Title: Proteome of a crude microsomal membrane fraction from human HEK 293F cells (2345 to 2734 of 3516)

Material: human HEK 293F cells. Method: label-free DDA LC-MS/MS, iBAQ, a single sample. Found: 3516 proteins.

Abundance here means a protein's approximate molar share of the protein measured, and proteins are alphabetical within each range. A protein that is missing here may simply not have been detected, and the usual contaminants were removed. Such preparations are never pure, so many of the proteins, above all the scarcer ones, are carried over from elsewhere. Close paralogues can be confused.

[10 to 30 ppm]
{"gene": "AASDHPPT", "name": "L-aminoadipate-semialdehyde dehydrogenase-phosphopantetheinyl transferase"}
{"gene": "ABI1", "name": "Abl interactor 1"}
{"gene": "ABRAXAS2", "name": "BRISC complex subunit Abraxas 2"}
{"gene": "ACP6", "name": "Lysophosphatidic acid phosphatase type 6"}
{"gene": "ACSF3", "name": "Malonate--CoA ligase ACSF3, mitochondrial"}
{"gene": "ACY1", "name": "Aminoacylase-1"}
{"gene": "ADAM10", "name": "Disintegrin and metalloproteinase domain-containing protein 10"}
{"gene": "ADAR", "name": "Double-stranded RNA-specific adenosine deaminase"}
{"gene": "ADIPOR2", "name": "Adiponectin receptor protein 2"}
{"gene": "ADSL", "name": "Adenylosuccinate lyase"}
{"gene": "AGA", "name": "N(4)-(beta-N-acetylglucosaminyl)-L-asparaginase"}
{"gene": "AGPAT4", "name": "1-acyl-sn-glycerol-3-phosphate acyltransferase delta"}
{"gene": "AHCYL1", "name": "S-adenosylhomocysteine hydrolase-like protein 1"}
{"gene": "AIMP2", "name": "Aminoacyl tRNA synthase complex-interacting multifunctional protein 2"}
{"gene": "AKT2", "name": "RAC-beta serine/threonine-protein kinase"}
{"gene": "ALG10B/ALG10", "name": "Dol-P-Glc:Glc(2)Man(9)GlcNAc(2)-PP-Dol alpha-1,2-glucosyltransferase"}
{"gene": "ALKBH7", "name": "Alpha-ketoglutarate-dependent dioxygenase alkB homolog 7, mitochondrial"}
{"gene": "ANKLE2", "name": "Ankyrin repeat and LEM domain-containing protein 2"}
{"gene": "ANXA7", "name": "Annexin A7"}
{"gene": "APBB1", "name": "Amyloid beta precursor protein binding family B member 1"}
{"gene": "ARL3", "name": "ADP-ribosylation factor-like protein 3"}
{"gene": "ARPC1A", "name": "Actin related protein 2/3 complex subunit 1A"}
{"gene": "ASCC1", "name": "Activating signal cointegrator 1 complex subunit 1"}
{"gene": "ASCC2", "name": "Activating signal cointegrator 1 complex subunit 2"}
{"gene": "ATP2B1", "name": "Plasma membrane calcium-transporting ATPase 1"}
{"gene": "AUH", "name": "Methylglutaconyl-CoA hydratase, mitochondrial"}
{"gene": "B3GLCT", "name": "Beta-1,3-glucosyltransferase"}
{"gene": "BAIAP2", "name": "BAR/IMD domain-containing adapter protein 2"}
{"gene": "BCAM", "name": "Basal cell adhesion molecule"}
{"gene": "BCAP29", "name": "B-cell receptor-associated protein 29"}
{"gene": "BORCS6", "name": "BLOC-1-related complex subunit 6"}
{"gene": "BRD4/BRD3", "name": "Bromodomain-containing protein 4"}
{"gene": "BTD", "name": "Biotinidase"}
{"gene": "C17orf75", "name": "Protein Njmu-R1"}
{"gene": "CAMK2G", "name": "Calcium/calmodulin-dependent protein kinase type II subunit gamma"}
{"gene": "CASK", "name": "Peripheral plasma membrane protein CASK"}
{"gene": "CCDC50", "name": "Coiled-coil domain-containing protein 50"}
{"gene": "CD109", "name": "CD109 antigen"}
{"gene": "CD2BP2", "name": "CD2 antigen cytoplasmic tail-binding protein 2"}
{"gene": "CDK4", "name": "Cyclin-dependent kinase 4"}
{"gene": "CDK6", "name": "Cyclin-dependent kinase 6"}
{"gene": "CDK9", "name": "Cyclin-dependent kinase 9"}
{"gene": "CDV3", "name": "Protein CDV3 homolog"}
{"gene": "CETN2", "name": "Centrin-2"}
{"gene": "CHD1L", "name": "Chromodomain-helicase-DNA-binding protein 1-like"}
{"gene": "CHD4", "name": "Chromodomain-helicase-DNA-binding protein 4"}
{"gene": "CHORDC1", "name": "Cysteine and histidine-rich domain-containing protein 1"}
{"gene": "CHTOP", "name": "Chromatin target of PRMT1 protein"}
{"gene": "CLCN7", "name": "H(+)/Cl(-) exchange transporter 7"}
{"gene": "CNNM3", "name": "Metal transporter CNNM3"}
{"gene": "CNOT2", "name": "CCR4-NOT transcription complex subunit 2"}
{"gene": "CNOT3", "name": "CCR4-NOT transcription complex subunit 3"}
{"gene": "COPS5", "name": "COP9 signalosome complex subunit 5"}
{"gene": "CORO7", "name": "Coronin-7"}
{"gene": "CPSF7", "name": "Cleavage and polyadenylation specificity factor subunit 7"}
{"gene": "CPT1A", "name": "Carnitine O-palmitoyltransferase 1, liver isoform"}
{"gene": "CRKL", "name": "Crk-like protein"}
{"gene": "CSTF2", "name": "Cleavage stimulation factor subunit 2"}
{"gene": "CSTF3", "name": "Cleavage stimulation factor subunit 3"}
{"gene": "CTBS", "name": "Di-N-acetylchitobiase"}
{"gene": "CTNNAL1", "name": "Alpha-catulin"}
{"gene": "CUL2", "name": "Cullin-2"}
{"gene": "CWF19L1", "name": "CWF19-like protein 1"}
{"gene": "CYFIP1", "name": "Cytoplasmic FMR1-interacting protein 1"}
{"gene": "DCUN1D5", "name": "DCN1-like protein 5"}
{"gene": "DDX19A", "name": "ATP-dependent RNA helicase DDX19A"}
{"gene": "DHDDS", "name": "Dehydrodolichyl diphosphate synthase complex subunit DHDDS"}
{"gene": "DHRS13", "name": "Dehydrogenase/reductase SDR family member 13"}
{"gene": "DIS3", "name": "Exosome complex exonuclease RRP44"}
{"gene": "DNAJC16", "name": "DnaJ homolog subfamily C member 16"}
{"gene": "DNAJC9", "name": "DnaJ homolog subfamily C member 9"}
{"gene": "DOCK7", "name": "Dedicator of cytokinesis protein 7"}
{"gene": "DSC2", "name": "Desmocollin-2"}
{"gene": "EIF2B1", "name": "Translation initiation factor eIF2B subunit alpha"}
{"gene": "EIF2D", "name": "Eukaryotic translation initiation factor 2D"}
{"gene": "EIPR1", "name": "EARP and GARP complex-interacting protein 1"}
{"gene": "EMG1", "name": "Ribosomal RNA small subunit methyltransferase NEP1"}
{"gene": "EML4", "name": "Echinoderm microtubule-associated protein-like 4"}
{"gene": "ENOPH1", "name": "Enolase-phosphatase E1"}
{"gene": "EPN2", "name": "Epsin-2"}
{"gene": "ERLEC1", "name": "Endoplasmic reticulum lectin 1"}
{"gene": "ERO1B", "name": "ERO1-like protein beta"}
{"gene": "ETNK1", "name": "Ethanolamine kinase 1"}
{"gene": "EXOC1", "name": "Exocyst complex component 1"}
{"gene": "EXOC4", "name": "Exocyst complex component 4"}
{"gene": "EXOC5", "name": "Exocyst complex component 5"}
{"gene": "EXOC8", "name": "Exocyst complex component 8"}
{"gene": "FAIM", "name": "Fas apoptotic inhibitory molecule 1"}
{"gene": "FAM234B", "name": "Protein FAM234B"}
{"gene": "FAM50A", "name": "Protein FAM50A"}
{"gene": "FAM98B", "name": "Protein FAM98B"}
{"gene": "FBXO30", "name": "F-box only protein 30"}
{"gene": "FKBP5", "name": "Peptidyl-prolyl cis-trans isomerase FKBP5"}
{"gene": "FLAD1", "name": "FAD synthase"}
{"gene": "FMNL2", "name": "Formin-like protein 2"}
{"gene": "FMR1", "name": "Fragile X messenger ribonucleoprotein 1"}
{"gene": "FN3KRP", "name": "Ketosamine-3-kinase"}
{"gene": "FPGS", "name": "Folylpolyglutamate synthase, mitochondrial"}
{"gene": "FXR2", "name": "RNA-binding protein FXR2"}
{"gene": "GALNT3", "name": "Polypeptide N-acetylgalactosaminyltransferase 3"}
{"gene": "GDI1", "name": "Rab GDP dissociation inhibitor alpha"}
{"gene": "GHDC", "name": "GH3 domain-containing protein"}
{"gene": "GIGYF2", "name": "GRB10-interacting GYF protein 2"}
{"gene": "GINS3", "name": "DNA replication complex GINS protein PSF3"}
{"gene": "GMFB", "name": "Glia maturation factor beta"}
{"gene": "GNAQ", "name": "Guanine nucleotide-binding protein G(q) subunit alpha"}
{"gene": "GNPDA1", "name": "Glucosamine-6-phosphate deaminase 1"}
{"gene": "GNPNAT1", "name": "Glucosamine 6-phosphate N-acetyltransferase"}
{"gene": "GOLM2", "name": "Protein GOLM2"}
{"gene": "GPAT4", "name": "Glycerol-3-phosphate acyltransferase 4"}
{"gene": "GPD1L", "name": "Glycerol-3-phosphate dehydrogenase 1-like protein"}
{"gene": "GPT2", "name": "Alanine aminotransferase 2"}
{"gene": "GRPEL2", "name": "GrpE protein homolog 2, mitochondrial"}
{"gene": "GRWD1", "name": "Glutamate-rich WD repeat-containing protein 1"}
{"gene": "GTF3C4", "name": "General transcription factor 3C polypeptide 4"}
{"gene": "GTPBP3", "name": "5-taurinomethyluridine-[tRNA] synthase subunit GTPB3, mitochondrial"}
{"gene": "GUSB", "name": "Beta-glucuronidase"}
{"gene": "HDAC1", "name": "Histone deacetylase 1"}
{"gene": "HNRNPUL2", "name": "Heterogeneous nuclear ribonucleoprotein U-like protein 2"}
{"gene": "HPF1", "name": "Histone PARylation factor 1"}
{"gene": "HSD17B7", "name": "3-keto-steroid reductase/17-beta-hydroxysteroid dehydrogenase 7"}
{"gene": "HYPK", "name": "Huntingtin-interacting protein K"}
{"gene": "IDE", "name": "Insulin-degrading enzyme"}
{"gene": "IGF1R", "name": "Insulin-like growth factor 1 receptor"}
{"gene": "IKBIP", "name": "Inhibitor of nuclear factor kappa-B kinase-interacting protein"}
{"gene": "IPO7", "name": "Importin-7"}
{"gene": "IRF2BP1", "name": "Interferon regulatory factor 2-binding protein 1"}
{"gene": "ITM2C", "name": "Integral membrane protein 2C"}
{"gene": "JPH1", "name": "Junctophilin-1"}
{"gene": "KDSR", "name": "3-ketodihydrosphingosine reductase"}
{"gene": "LACTB2", "name": "Endoribonuclease LACTB2"}
{"gene": "LAMB1", "name": "Laminin subunit beta-1"}
{"gene": "LARP4B", "name": "La-related protein 4B"}
{"gene": "LIG1", "name": "DNA ligase 1"}
{"gene": "LRATD2", "name": "Protein LRATD2"}
{"gene": "LSM14A", "name": "Protein LSM14 homolog A"}
{"gene": "LYAR", "name": "Cell growth-regulating nucleolar protein"}
{"gene": "MANEA", "name": "Glycoprotein endo-alpha-1,2-mannosidase"}
{"gene": "MANEAL", "name": "Glycoprotein endo-alpha-1,2-mannosidase-like protein"}
{"gene": "MAPK14", "name": "Mitogen-activated protein kinase 14"}
{"gene": "MAPK3", "name": "Mitogen-activated protein kinase 3"}
{"gene": "MAPRE2", "name": "Microtubule-associated protein RP/EB family member 2"}
{"gene": "MCUB", "name": "Calcium uniporter regulatory subunit MCUb, mitochondrial"}
{"gene": "METTL15", "name": "12S rRNA N(4)-cytidine methyltransferase METTL15"}
{"gene": "MRI1", "name": "Methylthioribose-1-phosphate isomerase"}
{"gene": "MUL1", "name": "Mitochondrial ubiquitin ligase activator of NFKB 1"}
{"gene": "MYG1", "name": "MYG1 exonuclease"}
{"gene": "NAF1", "name": "H/ACA ribonucleoprotein complex non-core subunit NAF1"}
{"gene": "NAMPT", "name": "Nicotinamide phosphoribosyltransferase"}
{"gene": "NANS", "name": "N-acetylneuraminate-9-phosphate synthase"}
{"gene": "NAPG", "name": "Gamma-soluble NSF attachment protein"}
{"gene": "NARS1", "name": "Asparagine--tRNA ligase, cytoplasmic"}
{"gene": "NCBP1", "name": "Nuclear cap-binding protein subunit 1"}
{"gene": "NCR3LG1", "name": "Natural cytotoxicity triggering receptor 3 ligand 1"}
{"gene": "NDRG3", "name": "Protein NDRG3"}
{"gene": "NECTIN2", "name": "Nectin-2"}
{"gene": "NEK7/NEK6", "name": "Serine/threonine-protein kinase Nek7"}
{"gene": "NF1", "name": "Neurofibromin"}
{"gene": "NIF3L1", "name": "NIF3-like protein 1"}
{"gene": "NIFK", "name": "MKI67 FHA domain-interacting nucleolar phosphoprotein"}
{"gene": "NLRX1", "name": "NLR family member X1"}
{"gene": "NOA1", "name": "Nitric oxide-associated protein 1"}
{"gene": "NOP56", "name": "Nucleolar protein 56"}
{"gene": "NRBP1", "name": "Nuclear receptor-binding protein"}
{"gene": "NT5C", "name": "5'(3')-deoxyribonucleotidase, cytosolic type"}
{"gene": "NUDT1", "name": "Oxidized purine nucleoside triphosphate hydrolase"}
{"gene": "NUFIP2", "name": "FMR1-interacting protein NUFIP2"}
{"gene": "NUP160", "name": "Nuclear pore complex protein Nup160"}
{"gene": "OCRL", "name": "Inositol polyphosphate 5-phosphatase OCRL"}
{"gene": "PAFAH1B2", "name": "Platelet-activating factor acetylhydrolase IB subunit alpha2"}
{"gene": "PALM", "name": "Paralemmin-1"}
{"gene": "PALS1", "name": "Protein PALS1"}
{"gene": "PARL", "name": "Presenilin-associated rhomboid-like protein, mitochondrial"}
{"gene": "PAXX", "name": "Protein PAXX"}
{"gene": "PCNP", "name": "PEST proteolytic signal-containing nuclear protein"}
{"gene": "PDK2", "name": "[Pyruvate dehydrogenase (acetyl-transferring)] kinase isozyme 2, mitochondrial"}
{"gene": "PDLIM5", "name": "PDZ and LIM domain protein 5"}
{"gene": "PEA15", "name": "Astrocytic phosphoprotein PEA-15"}
{"gene": "PFKP", "name": "ATP-dependent 6-phosphofructokinase, platelet type"}
{"gene": "PKMYT1", "name": "Membrane-associated tyrosine- and threonine-specific cdc2-inhibitory kinase"}
{"gene": "PLAA", "name": "Phospholipase A-2-activating protein"}
{"gene": "PLEKHA5", "name": "Pleckstrin homology domain-containing family A member 5"}
{"gene": "PLRG1", "name": "Pleiotropic regulator 1"}
{"gene": "POLR2E", "name": "DNA-directed RNA polymerases I, II, and III subunit RPABC1"}
{"gene": "PPIL4", "name": "Peptidyl-prolyl cis-trans isomerase-like 4"}
{"gene": "PPP1R2/PPP1R2B", "name": "Protein phosphatase inhibitor 2"}
{"gene": "PPP6C", "name": "Serine/threonine-protein phosphatase 6 catalytic subunit"}
{"gene": "PREPL", "name": "Prolyl endopeptidase-like"}
{"gene": "PROS1", "name": "Vitamin K-dependent protein S"}
{"gene": "PRRC2A", "name": "Protein PRRC2A"}
{"gene": "PSAT1", "name": "Phosphoserine aminotransferase"}
{"gene": "PSMD13", "name": "26S proteasome non-ATPase regulatory subunit 13"}
{"gene": "PSMD6", "name": "26S proteasome non-ATPase regulatory subunit 6"}
{"gene": "PSMD8", "name": "26S proteasome non-ATPase regulatory subunit 8"}
{"gene": "PUSL1", "name": "tRNA pseudouridine synthase-like 1"}
{"gene": "PYM1", "name": "Partner of Y14 and mago"}
{"gene": "QKI", "name": "KH domain-containing RNA-binding protein QKI"}
{"gene": "QPRT", "name": "Nicotinate-nucleotide pyrophosphorylase [carboxylating]"}
{"gene": "RAB31", "name": "Ras-related protein Rab-31"}
{"gene": "RAB43", "name": "Ras-related protein Rab-43"}
{"gene": "RAD23A", "name": "UV excision repair protein RAD23 homolog A"}
{"gene": "RAVER1", "name": "Ribonucleoprotein PTB-binding 1"}
{"gene": "RBM25", "name": "RNA-binding protein 25"}
{"gene": "RBM42", "name": "RNA-binding protein 42"}
{"gene": "RFTN1", "name": "Raftlin"}
{"gene": "RIC8A", "name": "Chaperone Ric-8A"}
{"gene": "RIOX2", "name": "Ribosomal oxygenase 2"}
{"gene": "RNASEH1", "name": "Ribonuclease H1"}
{"gene": "RRM2", "name": "Ribonucleoside-diphosphate reductase subunit M2"}
{"gene": "RTRAF", "name": "RNA transcription, translation and transport factor protein"}
{"gene": "SAFB", "name": "Scaffold attachment factor B1"}
{"gene": "SCD5", "name": "Stearoyl-CoA desaturase 5"}
{"gene": "SDSL", "name": "Serine dehydratase-like"}
{"gene": "SELENON", "name": "Selenoprotein N"}
{"gene": "SENP8", "name": "Sentrin-specific protease 8"}
{"gene": "SEPHS1", "name": "Selenide, water dikinase 1"}
{"gene": "SERPINB6", "name": "Serpin B6"}
{"gene": "SH3GL1", "name": "Endophilin-A2"}
{"gene": "SH3GLB1", "name": "Endophilin-B1"}
{"gene": "SHPK", "name": "Sedoheptulokinase"}
{"gene": "SLC20A1", "name": "Sodium-dependent phosphate transporter 1"}
{"gene": "SLC25A15", "name": "Mitochondrial ornithine transporter 1"}
{"gene": "SLC25A46", "name": "Mitochondrial outer membrane protein SLC25A46"}
{"gene": "SLC38A10", "name": "Solute carrier family 38 member 10"}
{"gene": "SLC39A6", "name": "Zinc transporter ZIP6"}
{"gene": "SLC6A15", "name": "Sodium-dependent neutral amino acid transporter B(0)AT2"}
{"gene": "SLC9A6", "name": "Sodium/hydrogen exchanger 6"}
{"gene": "SLITRK5", "name": "SLIT and NTRK-like protein 5"}
{"gene": "SLK", "name": "STE20-like serine/threonine-protein kinase"}
{"gene": "SMU1", "name": "WD40 repeat-containing protein SMU1"}
{"gene": "SNCA", "name": "Alpha-synuclein"}
{"gene": "SNRNP40", "name": "U5 small nuclear ribonucleoprotein 40 kDa protein"}
{"gene": "SNTB1", "name": "Beta-1-syntrophin"}
{"gene": "SNX12", "name": "Sorting nexin-12"}
{"gene": "SNX6", "name": "Sorting nexin-6"}
{"gene": "SON", "name": "Protein SON"}
{"gene": "SORD", "name": "Sorbitol dehydrogenase"}
{"gene": "SPG21", "name": "Maspardin"}
{"gene": "SRI", "name": "Sorcin"}
{"gene": "SRRM1", "name": "Serine/arginine repetitive matrix protein 1"}
{"gene": "STARD7", "name": "StAR-related lipid transfer protein 7, mitochondrial"}
{"gene": "STAT3", "name": "Signal transducer and activator of transcription 3"}
{"gene": "STAU2", "name": "Double-stranded RNA-binding protein Staufen homolog 2"}
{"gene": "STBD1", "name": "Starch-binding domain-containing protein 1"}
{"gene": "STRN", "name": "Striatin"}
{"gene": "STX3", "name": "Syntaxin-3"}
{"gene": "SUPT6H", "name": "Transcription elongation factor SPT6"}
{"gene": "SV2A", "name": "Synaptic vesicle glycoprotein 2A"}
{"gene": "SYVN1", "name": "E3 ubiquitin-protein ligase synoviolin"}
{"gene": "TBC1D10A", "name": "TBC1 domain family member 10A"}
{"gene": "TBCB", "name": "Tubulin-folding cofactor B"}
{"gene": "TCF25", "name": "Ribosome quality control complex subunit TCF25"}
{"gene": "THEM6", "name": "Protein THEM6"}
{"gene": "THUMPD3", "name": "tRNA (guanine(6)-N(2))-methyltransferase THUMP3"}
{"gene": "TLE3", "name": "Transducin-like enhancer protein 3"}
{"gene": "TMEM135", "name": "Transmembrane protein 135"}
{"gene": "TMEM161A", "name": "Transmembrane protein 161A"}
{"gene": "TMEM161B", "name": "Transmembrane protein 161B"}
{"gene": "TMF1", "name": "TATA element modulatory factor"}
{"gene": "TRIP4", "name": "Activating signal cointegrator 1"}
{"gene": "TRMT1L", "name": "tRNA (guanine(27)-N(2))-dimethyltransferase"}
{"gene": "TTC1", "name": "Tetratricopeptide repeat protein 1"}
{"gene": "TTC4", "name": "Tetratricopeptide repeat protein 4"}
{"gene": "TUBB4A", "name": "Tubulin beta-4A chain"}
{"gene": "TUBG1/TUBG2", "name": "Tubulin gamma-1 chain"}
{"gene": "TWF1", "name": "Twinfilin-1"}
{"gene": "TWF2", "name": "Twinfilin-2"}
{"gene": "TXNDC9", "name": "Thioredoxin domain-containing protein 9"}
{"gene": "UBA2", "name": "SUMO-activating enzyme subunit 2"}
{"gene": "UBE2J1", "name": "Ubiquitin-conjugating enzyme E2 J1"}
{"gene": "UBE2S", "name": "Ubiquitin-conjugating enzyme E2 S"}
{"gene": "UBE4A", "name": "Ubiquitin conjugation factor E4 A"}
{"gene": "UCHL5", "name": "Ubiquitin carboxyl-terminal hydrolase isozyme L5"}
{"gene": "UHRF1", "name": "E3 ubiquitin-protein ligase UHRF1"}
{"gene": "UMPS", "name": "Uridine 5'-monophosphate synthase"}
{"gene": "UNC93B1", "name": "Protein unc-93 homolog B1"}
{"gene": "USP30", "name": "Ubiquitin carboxyl-terminal hydrolase 30"}
{"gene": "USP34", "name": "Ubiquitin carboxyl-terminal hydrolase 34"}
{"gene": "VAC14", "name": "Protein VAC14 homolog"}
{"gene": "VBP1", "name": "Prefoldin subunit 3"}
{"gene": "VPS4A", "name": "Vacuolar protein sorting-associated protein 4A"}
{"gene": "WASHC5", "name": "WASH complex subunit 5"}
{"gene": "WDFY1", "name": "WD repeat and FYVE domain-containing protein 1"}
{"gene": "XRN2", "name": "5'-3' exoribonuclease 2"}
{"gene": "ZNF326", "name": "DBIRD complex subunit ZNF326"}
{"gene": "ZYX", "name": "Zyxin"}

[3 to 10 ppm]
{"gene": "ACIN1", "description": "Apoptotic chromatin condensation inducer in the nucleus"}
{"gene": "ADAM15", "description": "Disintegrin and metalloproteinase domain-containing protein 15"}
{"gene": "ADAMTS1", "description": "A disintegrin and metalloproteinase with thrombospondin motifs 1"}
{"gene": "ASNS", "description": "Asparagine synthetase [glutamine-hydrolyzing]"}
{"gene": "ATP6V0A2", "description": "V-type proton ATPase 116 kDa subunit a 2"}
{"gene": "B4GALT4", "description": "Beta-1,4-galactosyltransferase 4"}
{"gene": "BPNT1", "description": "3'(2'),5'-bisphosphate nucleotidase 1"}
{"gene": "CA8", "description": "Carbonic anhydrase-related protein"}
{"gene": "CCZ1B/CCZ1", "description": "Vacuolar fusion protein CCZ1 homolog B"}
{"gene": "CHMP1A", "description": "Charged multivesicular body protein 1a"}
{"gene": "CKAP2", "description": "Cytoskeleton-associated protein 2"}
{"gene": "CNOT9", "description": "CCR4-NOT transcription complex subunit 9"}
{"gene": "COCH", "description": "Cochlin"}
{"gene": "COPS2", "description": "COP9 signalosome complex subunit 2"}
{"gene": "CSNK1A1/CSNK1A1L", "description": "Casein kinase I isoform alpha"}
{"gene": "CTTNBP2NL", "description": "CTTNBP2 N-terminal-like protein"}
{"gene": "DBR1", "description": "Lariat debranching enzyme"}
{"gene": "DCAF7", "description": "DDB1- and CUL4-associated factor 7"}
{"gene": "DCTN4", "description": "Dynactin subunit 4"}
{"gene": "DDX20", "description": "Probable ATP-dependent RNA helicase DDX20"}
{"gene": "DDX42", "description": "ATP-dependent RNA helicase DDX42"}
{"gene": "DNAJC13", "description": "DnaJ homolog subfamily C member 13"}
{"gene": "EARS2", "description": "Nondiscriminating glutamyl-tRNA synthetase EARS2, mitochondrial"}
{"gene": "EHD3", "description": "EH domain-containing protein 3"}
{"gene": "EIF2B2", "description": "Translation initiation factor eIF2B subunit beta"}
{"gene": "ENO2", "description": "Gamma-enolase"}
{"gene": "EXOSC7", "description": "Exosome complex component RRP42"}
{"gene": "FAM20B", "description": "Glycosaminoglycan xylosylkinase"}
{"gene": "FASTKD5", "description": "FAST kinase domain-containing protein 5, mitochondrial"}
{"gene": "FRYL", "description": "Protein furry homolog-like"}
{"gene": "GFM2", "description": "Ribosome-releasing factor 2, mitochondrial"}
{"gene": "GNL3", "description": "Guanine nucleotide-binding protein-like 3"}
{"gene": "GPN1", "description": "GPN-loop GTPase 1"}
{"gene": "GSPT1", "description": "Eukaryotic peptide chain release factor GTP-binding subunit ERF3A"}
{"gene": "GSS", "description": "Glutathione synthetase"}
{"gene": "GUF1", "description": "Translation factor GUF1, mitochondrial"}
{"gene": "GYG1", "description": "Glycogenin-1"}
{"gene": "GYS1", "description": "Glycogen [starch] synthase, muscle"}
{"gene": "HAT1", "description": "Histone acetyltransferase type B catalytic subunit"}
{"gene": "HBS1L", "description": "HBS1-like protein"}
{"gene": "HDDC2", "description": "5'-deoxynucleotidase HDDC2"}
{"gene": "HGS", "description": "Hepatocyte growth factor-regulated tyrosine kinase substrate"}
{"gene": "HNRNPLL", "description": "Heterogeneous nuclear ribonucleoprotein L-like"}
{"gene": "IPO9", "description": "Importin-9"}
{"gene": "IQGAP2", "description": "Ras GTPase-activating-like protein IQGAP2"}
{"gene": "KPNA3", "description": "Importin subunit alpha-4"}
{"gene": "LLGL1", "description": "Lethal(2) giant larvae protein homolog 1"}
{"gene": "LRRFIP1", "description": "Leucine-rich repeat flightless-interacting protein 1"}
{"gene": "MICALL1", "description": "MICAL-like protein 1"}
{"gene": "MMTAG2", "description": "Multiple myeloma tumor-associated protein 2"}
{"gene": "MORF4L1", "description": "Mortality factor 4-like protein 1"}
{"gene": "NAA40", "description": "N-alpha-acetyltransferase 40"}
{"gene": "NAE1", "description": "NEDD8-activating enzyme E1 regulatory subunit"}
{"gene": "NIBAN2", "description": "Protein Niban 2"}
{"gene": "NOB1", "description": "RNA-binding protein NOB1"}
{"gene": "NUMA1", "description": "Nuclear mitotic apparatus protein 1"}
{"gene": "NUP50", "description": "Nuclear pore complex protein Nup50"}
{"gene": "OS9", "description": "Protein OS-9"}
{"gene": "OTUB1", "description": "Ubiquitin thioesterase OTUB1"}
{"gene": "OXSM", "description": "3-oxoacyl-[acyl-carrier-protein] synthase, mitochondrial"}
{"gene": "PAFAH1B3", "description": "Platelet-activating factor acetylhydrolase IB subunit alpha1"}
{"gene": "PALM2AKAP2", "description": "PALM2-AKAP2 fusion protein"}
{"gene": "PARP16", "description": "Protein mono-ADP-ribosyltransferase PARP16"}
{"gene": "PBXIP1", "description": "Pre-B-cell leukemia transcription factor-interacting protein 1"}
{"gene": "PIP4K2A", "description": "Phosphatidylinositol 5-phosphate 4-kinase type-2 alpha"}
{"gene": "PNN", "description": "Pinin"}
{"gene": "PPM1G", "description": "Protein phosphatase 1G"}
{"gene": "PPM1L", "description": "Protein phosphatase 1L"}
{"gene": "PRMT3", "description": "Protein arginine N-methyltransferase 3"}
{"gene": "PRPF31", "description": "U4/U6 small nuclear ribonucleoprotein Prp31"}
{"gene": "QTRT1", "description": "Queuine tRNA-ribosyltransferase catalytic subunit 1"}
{"gene": "RAB38", "description": "Ras-related protein Rab-38"}
{"gene": "RBM17", "description": "Splicing factor 45"}
{"gene": "RELA", "description": "Transcription factor p65"}
{"gene": "RETSAT", "description": "All-trans-retinol 13,14-reductase"}
{"gene": "RRM1", "description": "Ribonucleoside-diphosphate reductase large subunit"}
{"gene": "RSL1D1", "description": "Ribosomal L1 domain-containing protein 1"}
{"gene": "RTN4IP1", "description": "NAD(P)H oxidoreductase RTN4IP1, mitochondrial"}
{"gene": "SIL1", "description": "Nucleotide exchange factor SIL1"}
{"gene": "SIRT5", "description": "NAD-dependent protein deacylase sirtuin-5, mitochondrial"}
{"gene": "SLC25A36", "description": "Solute carrier family 25 member 36"}
{"gene": "SLC25A40", "description": "Mitochondrial glutathione transporter SLC25A40"}
{"gene": "SLC35A1", "description": "CMP-sialic acid transporter"}
{"gene": "SLC41A3", "description": "Solute carrier family 41 member 3"}
{"gene": "SMG8", "description": "Nonsense-mediated mRNA decay factor SMG8"}
{"gene": "SMPD4", "description": "Sphingomyelin phosphodiesterase 4"}
{"gene": "SNTB2", "description": "Beta-2-syntrophin"}
{"gene": "STIM2", "description": "Stromal interaction molecule 2"}
{"gene": "STX16", "description": "Syntaxin-16"}
{"gene": "TAP1", "description": "Antigen peptide transporter 1"}
{"gene": "TFCP2", "description": "Alpha-globin transcription factor CP2"}
{"gene": "THOC3", "description": "THO complex subunit 3"}
{"gene": "TIPRL", "description": "TIP41-like protein"}
{"gene": "TPR", "description": "Nucleoprotein TPR"}
{"gene": "TRIP13", "description": "Pachytene checkpoint protein 2 homolog"}
{"gene": "TRMT11", "description": "tRNA (guanine(10)-N(2))-methyltransferase TRMT11"}
{"gene": "TRNT1", "description": "CCA tRNA nucleotidyltransferase 1, mitochondrial"}
{"gene": "TSR2", "description": "Pre-rRNA-processing protein TSR2 homolog"}
{"gene": "UBE2O", "description": "(E3-independent) E2 ubiquitin-conjugating enzyme"}
{"gene": "UBQLN2", "description": "Ubiquilin-2"}
{"gene": "UBQLN4", "description": "Ubiquilin-4"}
{"gene": "WARS1", "description": "Tryptophan--tRNA ligase, cytoplasmic"}
{"gene": "WDR12", "description": "Ribosome biogenesis protein WDR12"}
{"gene": "WDR77", "description": "Methylosome protein WDR77"}